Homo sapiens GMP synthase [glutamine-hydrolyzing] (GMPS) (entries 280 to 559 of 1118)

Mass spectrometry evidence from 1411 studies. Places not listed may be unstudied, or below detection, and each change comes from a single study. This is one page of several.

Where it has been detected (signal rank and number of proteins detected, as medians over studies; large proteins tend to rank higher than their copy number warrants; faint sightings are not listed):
• urothelial tumoroids — rank 460 of 3800 (1 study)
• BE(2)-C cells — rank 550 of 5400 (2 studies, 410 to 690)
• B-ALL cells — rank 320 of 1800 (1 study)
• HUVEC-CS cells — rank 580 of 5900 (1 study)
• RD cells (Homo sapiens with Enterovirus A71) — rank 380 of 2600 (1 study)
• iPSC-derived neurons — rank 620 of 6800 (6 studies, 320 to 1800)
• glioblastoma stem cells — rank 440 of 3400 (1 study)
• SU-DIPGXIII cells — rank 390 of 2600 (1 study)
• IGROV1 cells — rank 550 of 5200 (1 study)
• ACH-3P cells — rank 390 of 2600 (1 study)
• medulloblastoma — rank 670 of 7700 (2 studies, 350 to 990)
• Caco-2 cells — rank 520 of 4500 (7 studies, 230 to 1100)
• LNCaP cells — rank 540 of 5000 (8 studies, middle half 320 to 730)
• T24 cells — rank 420 of 3000 (3 studies, 390 to 1300)
• MelJuSo cells — rank 550 of 5000 (2 studies, 370 to 730)
• neural stem cell spheroids — rank 400 of 2600 (1 study)
• pancreatic cancer cells — rank 620 of 6300 (3 studies, 480 to 730)
• THP-1 cells — rank 520 of 4400 (19 studies, middle half 310 to 670)
• hESC-derived organoids — rank 670 of 7200 (1 study)
• NCH82 cells — rank 400 of 2600 (1 study)
• HT-1080 cells — rank 560 of 5000 (5 studies, 220 to 760)
• CD8+ CAR-T cells — rank 640 of 6400 (1 study)
• 293T cells — rank 580 of 5400 (2 studies, 460 to 710)
• NB4 cells — rank 560 of 4900 (2 studies, 400 to 720)
• CHME3 cells — rank 490 of 3800 (1 study)
• OCI cells — rank 430 of 2900 (1 study)
• head and neck squamous cell carcinoma tumor — rank 770 of 9200 (1 study)
• RD cells — rank 710 of 7700 (2 studies, 530 to 880)
• DKFZ-BT40 cells — rank 600 of 5600 (1 study)
• NUGC cells — rank 380 of 2200 (1 study)
• A549 cells (Homo sapiens with Severe acute respiratory syndrome coronavirus 2) — rank 510 of 4100 (4 studies, 310 to 920)
• iPSC-derived myoblasts — rank 610 of 5700 (1 study)
• Hs 578T cells — rank 610 of 5600 (2 studies, 420 to 790)
• KURAMOCHI cells — rank 580 of 5100 (1 study)
• 293T cells (Homo sapiens with Severe acute respiratory syndrome coronavirus 2) — rank 710 of 7600 (1 study)
• CHP-212 cells — rank 360 of 1900 (1 study)
• differentiated neural progenitor cells — rank 630 of 5900 (1 study)
• Ishikawa cells — rank 600 of 5400 (2 studies, 290 to 910)
• brainstem organoids — rank 450 of 3000 (1 study)
• bone marrow stromal stem cells — rank 500 of 3700 (1 study)
• SUIT-2.028 cells — rank 340 of 1700 (1 study)
• Huh7 cells (Homo sapiens with Severe acute respiratory syndrome coronavirus 2) — rank 640 of 5900 (2 studies, 310 to 960)
• AsPC-1 cells — rank 530 of 4000 (3 studies, 450 to 1100)
• JJN-3 cells — rank 770 of 8400 (1 study)
• RPE1 cells — rank 460 of 3000 (5 studies, 310 to 520)
• MO3.13 cells — rank 370 of 2000 (3 studies, 300 to 1200)
• iPSC-derived podocytes — rank 490 of 3400 (1 study)
• SK-N-BE(2) cells (Homo sapiens with Human alphaherpesvirus 3) — rank 630 of 5600 (1 study)
• UMRC-2 cells — rank 420 of 2400 (1 study)
• colon cancer cells — rank 660 of 6100 (1 study)
• hTERT RPE-1 cells — rank 720 of 7100 (3 studies, 360 to 960)
• ARPE-19 cells — rank 690 of 6600 (2 studies, 680 to 700)
• low-grade serous ovarian carcinoma cell lines — rank 630 of 5500 (1 study)
• C1R cells — rank 400 of 2200 (1 study)
• VCaP cells — rank 680 of 6300 (2 studies, 650 to 710)
• SW48 cells — rank 500 of 3400 (1 study)
• Caki-1 cells — rank 400 of 2200 (3 studies, 370 to 410)
• HEK293T cells (Homo sapiens with Severe acute respiratory syndrome coronavirus 2) — rank 630 of 5200 (1 study)
• pluripotent stem cells — rank 650 of 5600 (1 study)
• gastric tumor stroma — rank 340 of 1500 (1 study)
• HCA2 fibroblasts — rank 390 of 2000 (1 study)
• ACHN cells — rank 520 of 3400 (1 study)
• OE33 cells — rank 600 of 4600 (2 studies, 410 to 780)
• NCI-H2030 cells — rank 660 of 5600 (2 studies, 570 to 760)
• SK-OV-3 cells — rank 520 of 3400 (6 studies, 470 to 720)
• SK-MEL-239 cells — rank 610 of 4700 (1 study)
• patient-derived tumoroids — rank 720 of 6600 (1 study)
• UPMM2 cells — rank 490 of 3000 (1 study)
• exocrine pancreas — rank 680 of 5800 (2 studies, 200 to 1200)
• 786-O cells — rank 390 of 1900 (2 studies, 360 to 420)
• NCM460 cells — rank 330 of 1300 (1 study)
• Caki-2 cells — rank 410 of 2100 (2 studies, 350 to 480)
• luminal progenitor cells — rank 690 of 5800 (1 study)
• trophoblast stem cells — rank 660 of 5200 (2 studies, 470 to 840)
• KARPAS-45 cells — rank 530 of 3400 (1 study)
• Huh1 cells — rank 700 of 5900 (2 studies, 330 to 1100)
• neuroblastoma cells — rank 470 of 2700 (2 studies, 220 to 730)
• hCMEC/D3 cells — rank 680 of 5500 (2 studies, 600 to 750)
• SUP-T1 cells — rank 480 of 2700 (2 studies, 320 to 630)
• telencephalic organoids — rank 710 of 5900 (1 study)
• iPSC-derived midbrain progenitor cells — rank 760 of 6700 (1 study)
• fibroblasts — rank 710 of 5700 (6 studies, 530 to 960)
• kidney tubular epithelial cells — rank 900 of 9200 (1 study)
• brain endothelial cells — rank 870 of 8500 (1 study)
• BPH1 cells — rank 370 of 1600 (1 study)
• double-positive cells — rank 720 of 5800 (1 study)
• HK-2 cells — rank 640 of 4600 (2 studies, 420 to 860)
• HPDE cells — rank 480 of 2500 (1 study)
• CD34+ bone marrow cells — rank 610 of 4100 (1 study)
• lentoid bodies — rank 890 of 8700 (1 study)
• colorectal cancer organoids — rank 750 of 6200 (3 studies, 210 to 890)
• ventricular zone — rank 490 of 2600 (1 study)
• H4 neuroglioma cells — rank 570 of 3500 (1 study)
• BEAS-2B cells — rank 480 of 2500 (3 studies, 370 to 1200)
• HPNE cells — rank 680 of 4900 (1 study)
• testis — rank 610 of 3900 (2 studies, 530 to 690)
• OV81.2 cells — rank 830 of 7200 (1 study)
• Purkinje cells — rank 570 of 3400 (1 study)
• pancreatic neuroendocrine neoplasm — rank 820 of 7000 (1 study)
• Huh7 cells (Homo sapiens with SARS coronavirus) — rank 790 of 6500 (1 study)
• MCF10A cells — rank 660 of 4500 (10 studies, middle half 450 to 940)
• A549-ACE2 cells (Homo sapiens with Severe acute respiratory syndrome-related coronavirus) — rank 740 of 5700 (1 study)
• low-density neutrophils — rank 560 of 3200 (1 study)
• RT-112 cells — rank 500 of 2600 (2 studies, 280 to 720)
• AML cells — rank 760 of 6000 (3 studies, 720 to 2300)
• HFF-1 cells (Homo sapiens with Human betaherpesvirus 5) — rank 700 of 5100 (1 study)
• SK-N-BE(2) cells — rank 800 of 6600 (2 studies)
• ABC-1 cells — rank 570 of 3300 (1 study)
• SK-N-SH cells (Homo sapiens with Japanese encephalitis virus) — rank 560 of 3200 (1 study)
• EBC-1 cells — rank 700 of 5000 (2 studies, 310 to 1100)
• cancer-associated fibroblasts — rank 820 of 6700 (2 studies, 580 to 1100)
• HUVEC — rank 790 of 6300 (6 studies, 460 to 1100)
• hematopoietic stem cells — rank 590 of 3500 (1 study)
• SK-N-BE(2)-C cells — rank 690 of 4700 (1 study)
• pluripotent stem cell-derived neurons — rank 640 of 4100 (1 study)
• PANC-1 and stellate cell co-culture — rank 480 of 2200 (1 study)
• neurons — rank 770 of 5800 (1 study)
• dermal microvascular endothelial cells — rank 830 of 6700 (2 studies, 660 to 1000)
• tumor — rank 800 of 6200 (1 study)
• colon organoids — rank 590 of 3300 (3 studies, 420 to 1100)
• mobilized peripheral blood CD34+ cells — rank 930 of 8300 (1 study)
• MDA-MB-435 cells — rank 460 of 2000 (1 study)
• cortical organoids — rank 710 of 4800 (5 studies, 440 to 1100)
• pericytes — rank 820 of 6500 (1 study)
• UPMD2 cells — rank 580 of 3200 (1 study)
• MRC-5 cells (Homo sapiens with Simian adenovirus Y25 with Severe acute respiratory syndrome coronavirus 2) — rank 790 of 5900 (1 study)
• ERα-CALUX cells — rank 710 of 4700 (1 study)
• LS174T cells — rank 710 of 4700 (2 studies, 390 to 1000)
• cholangiocytes — rank 890 of 7500 (1 study)
• CaOV3 cells — rank 730 of 5000 (1 study)
• HepG2 cells — rank 800 of 6000 (20 studies, middle half 530 to 1100)
• OVCAR-8 cells — rank 810 of 6000 (3 studies, 340 to 900)
• placenta barrier model — rank 870 of 7000 (1 study)
• Huh7 cells — rank 880 of 7000 (12 studies, middle half 680 to 1200)
• MDA-MB-415 cells — rank 670 of 4000 (1 study)
• CHLA-266 cells — rank 550 of 2700 (1 study)
• H292 cells — rank 430 of 1700 (1 study)
• iPSC-derived astrocytes (Homo sapiens with JC polyomavirus) — rank 920 of 7600 (1 study)
• pelvis bone marrow — rank 790 of 5500 (1 study)
• ChiPS4 cells — rank 660 of 3900 (1 study)
• SiHa cells (Homo sapiens with Human papillomavirus type 16) — rank 670 of 3900 (1 study)
• MDA-MB-231 cells — rank 690 of 4100 (40 studies, middle half 510 to 910)
• MRC-5 cells — rank 740 of 4700 (2 studies, 640 to 830)
• enteroids — rank 860 of 6300 (1 study)
• pancreatic cancer cell lines — rank 640 of 3500 (1 study)
• TIG-3 cells — rank 890 of 6700 (1 study)
• SK-N-SH cells — rank 620 of 3300 (1 study)
• aortic smooth muscle cells — rank 790 of 5300 (1 study)
• SK-N-SH cells (Homo sapiens with West Nile virus) — rank 620 of 3200 (1 study)
• Hs 766T cells — rank 530 of 2400 (2 studies, 380 to 680)
• RPTEC/TERT1 cells — rank 630 of 3300 (2 studies, 490 to 780)
• activated CD4+ T cells — rank 640 of 3400 (1 study)
• SW1710 cells — rank 550 of 2500 (1 study)
• U-87 MG cells — rank 790 of 5200 (4 studies, 490 to 1500)
• HFFF2 cells — rank 900 of 6700 (1 study)
• CFPAC-1 cells — rank 520 of 2200 (2 studies, 500 to 530)
• SNU-475 cells — rank 350 of 1000 (1 study)
• pancreatic duct-like organoids — rank 800 of 5200 (2 studies, 760 to 840)
• LN-229 cells — rank 600 of 2900 (1 study)
• PC-3 and PC-3M cells — rank 570 of 2600 (1 study)
• lung endothelial cells — rank 1000 of 8500 (1 study)
• WM-266-4 cells — rank 550 of 2500 (1 study)
• medulloblastoma tumor — rank 1000 of 8300 (1 study)
• AML blasts — rank 860 of 5800 (2 studies, 760 to 960)
• triple-negative breast cancer cells — rank 540 of 2300 (1 study)
• NLF cells — rank 680 of 3600 (1 study)
• kidney endothelial cells — rank 1100 of 8500 (1 study)
• Hs68 cells — rank 390 of 1200 (1 study)
• peripheral blood AML blasts — rank 850 of 5500 (1 study)
• HCC38 cells — rank 360 of 960 (1 study)
• HSC-6 cells — rank 650 of 3200 (1 study)
• Huh7 cells (Homo sapiens with MERS coronavirus) — rank 950 of 6900 (1 study)
• AGS cells — rank 840 of 5300 (3 studies, 620 to 860)
• leukemic stem/progenitor cells — rank 1000 of 7800 (1 study)
• SK-HEP-1 cells — rank 700 of 3600 (1 study)
• OVCAR-3 cells — rank 1000 of 7300 (3 studies, 270 to 1800)
• intestinal epithelial cell monolayers — rank 860 of 5500 (1 study)
• iPSC-derived cortical neurons — rank 860 of 5500 (2 studies, 840 to 880)
• podocytes — rank 600 of 2700 (2 studies, 550 to 650)
• bone marrow leukemic blasts — rank 550 of 2200 (1 study)
• pericytes (Homo sapiens with Human immunodeficiency virus 1 with Severe acute respiratory syndrome coronavirus 2) — rank 950 of 6500 (1 study)
• OE19 cells — rank 680 of 3200 (1 study)
• LNCaP-abl cells — rank 520 of 1900 (1 study)
• CD4+ T cells — rank 860 of 5200 (4 studies, 580 to 2100)
• bone marrow mesenchymal stem cells — rank 760 of 4000 (3 studies, 410 to 1200)
• melanoma — rank 1000 of 7300 (3 studies, 230 to 1400)
• peripheral blood leukocytes — rank 770 of 4100 (1 study)
• H460 cells — rank 840 of 4800 (2 studies, 770 to 900)
• iPSC-derived neural stem cells (Homo sapiens with Zika virus) — rank 470 of 1500 (1 study)
• thymus — rank 680 of 3100 (1 study)
• aortic endothelial cells — rank 970 of 6100 (2 studies, 950 to 980)
• C-33 A cells — rank 460 of 1400 (1 study)
• brain organoids (Homo sapiens with Oropouche virus) — rank 900 of 5200 (1 study)
• pericytes (Homo sapiens with Severe acute respiratory syndrome coronavirus 2) — rank 1000 of 6500 (1 study)
• H1688 cells — rank 580 of 2200 (1 study)
• induced neurons — rank 950 of 5900 (5 studies, 420 to 2000)
• HPAC cells — rank 610 of 2400 (3 studies, 450 to 1200)
• peripheral blood mononuclear cells — rank 960 of 5900 (5 studies, 730 to 2100)
• ovarian tumor — rank 1100 of 7300 (3 studies, 670 to 1100)
• dentate gyrus — rank 880 of 4900 (1 study)
• peripheral blood leukemia cells — rank 940 of 5600 (3 studies, 810 to 950)
• OMM2.5 cells — rank 730 of 3400 (1 study)
• frontal lobe — rank 690 of 3000 (1 study)
• T cells — rank 770 of 3700 (7 studies, 310 to 1200)
• OMM2.3 cells — rank 730 of 3300 (1 study)
• MEG-01 cells — rank 1100 of 7300 (2 studies, 470 to 1700)
• blood — rank 600 of 2200 (2 studies, 580 to 620)
• prostate cancer organoids — rank 1100 of 7100 (1 study)
• liver endothelial cells — rank 1200 of 8400 (1 study)
• HFF-1 cells — rank 900 of 4700 (4 studies, 670 to 1300)
• colorectal adenoma — rank 950 of 5200 (2 studies, 910 to 980)
• HD-MB03 cells — rank 860 of 4300 (2 studies, 780 to 940)
• gastric tumor tissue immune cells — rank 530 of 1600 (1 study)
• THP-1 macrophages — rank 830 of 4000 (10 studies, middle half 660 to 1200)
• VM-Cub-1 cells — rank 640 of 2400 (1 study)
• iPSC-derived neural stem cells (Homo sapiens with Dengue virus) — rank 510 of 1500 (1 study)
• MKN45 cells — rank 650 of 2400 (1 study)
• SF188 cells — rank 700 of 2800 (1 study)
• synovial fibroblasts — rank 1000 of 6000 (1 study)
• midbrain organoids — rank 880 of 4400 (2 studies, 670 to 1100)
• HMEC-1 cells — rank 770 of 3300 (1 study)
• brain microvascular endothelial cells — rank 930 of 4900 (5 studies, 740 to 1000)
• imBMEP-A cells — rank 790 of 3500 (1 study)
• iPSC-derived neural stem cells — rank 520 of 1500 (1 study)
• THP-1 cells (Homo sapiens with Mycobacterium marinum) — rank 740 of 3100 (1 study)
• epidermis — rank 670 of 2400 (2 studies, 560 to 770)
• dental pulp stem cells — rank 890 of 4400 (1 study)
• HMC3 cells — rank 1200 of 8100 (2 studies, 920 to 1600)
• adrenal gland — rank 1100 of 6900 (2 studies, 610 to 1700)
• cardiac endothelial cells — rank 1300 of 8400 (1 study)
• hTERT-BJ-5ta fibroblasts — rank 670 of 2300 (1 study)
• endothelial cells — rank 710 of 2700 (2 studies, 690 to 740)
• NCI-H292 cells — rank 630 of 2000 (1 study)
• BeWo b30 cells — rank 880 of 4000 (1 study)
• NCI-H929 cells — rank 1300 of 8500 (1 study)
• vertebra — rank 1100 of 5700 (1 study)
• glioblastoma cells — rank 1100 of 6400 (5 studies, 230 to 1800)
• iPSC-derived endothelial cells — rank 1200 of 6700 (1 study)
• NBL-S cells — rank 890 of 3900 (1 study)
• keratinocytes — rank 910 of 4100 (6 studies, 330 to 2000)
• LN-18 cells — rank 680 of 2300 (1 study)
• trophectoderm stem cells — rank 780 of 3000 (1 study)
• memory T cells — rank 1100 of 5500 (1 study)
• intrahepatic cholangiocarcinoma cell lines — rank 740 of 2700 (1 study)
• bone marrow mesenchymal progenitor cells — rank 840 of 3500 (1 study)
• synovial membrane — rank 1200 of 7000 (1 study)
• parietal cortex — rank 870 of 3700 (1 study)
• transplanted colon organoids — rank 990 of 4700 (1 study)
• epithelial cells — rank 770 of 2900 (1 study)
• esophageal epithelium — rank 720 of 2500 (1 study)
• H1975 cells — rank 800 of 3000 (1 study)
• KGN cells — rank 930 of 4100 (3 studies, 820 to 1200)
• 2102Ep cells — rank 820 of 3200 (1 study)
• naive T cells — rank 1100 of 5400 (1 study)
• liver sinusoidal endothelial cells — rank 1200 of 6800 (1 study)
• coronary artery smooth muscle cells — rank 890 of 3600 (2 studies, 870 to 910)
• granulosa cells — rank 940 of 4000 (4 studies, 680 to 1800)
• patient-derived glioblastoma cells — rank 960 of 4100 (1 study)
• vertebra bone marrow — rank 1100 of 5400 (1 study)
• bone marrow reticulocytes — rank 630 of 1700 (1 study)
• pancreatic ductal adenocarcinoma cells — rank 570 of 1400 (1 study)
• meibomian gland carcinoma cells — rank 930 of 3800 (1 study)
• KMS-34 cells — rank 1000 of 4700 (1 study)
• jejunal enteroids — rank 1300 of 6700 (1 study)
• pheochromocytoma cells — rank 920 of 3600 (1 study)
• MCF7-TR cells — rank 550 of 1300 (1 study)
• induced regulatory T cells — rank 910 of 3500 (1 study)
• dermal lymphatic endothelial cells — rank 1000 of 4600 (1 study)
• ovarian carcinoma — rank 1000 of 4400 (1 study)
• pelvis — rank 1100 of 5400 (1 study)
• BT40 cells — rank 1100 of 4600 (1 study)
• gingival fibroblasts (Homo sapiens with Human alphaherpesvirus 1) — rank 1100 of 5200 (1 study)
• dermal fibroblasts — rank 1200 of 5300 (10 studies, middle half 910 to 1800)
• liver spheroids — rank 1200 of 5900 (1 study)
• HGEK-16 gingival keratinocytes (Homo sapiens with Aggregatibacter aphrophilus) — rank 920 of 3300 (1 study)
• CD4+ CAR-T cells — rank 1100 of 5100 (1 study)
• monocyte-derived macrophages — rank 1200 of 5700 (7 studies, 990 to 2500)
• U251 cells — rank 1200 of 5400 (3 studies, 610 to 1200)
• HFE145 cells — rank 790 of 2400 (1 study)
• bronchial epithelial cells (Homo sapiens with Severe acute respiratory syndrome-related coronavirus) — rank 1200 of 5400 (1 study)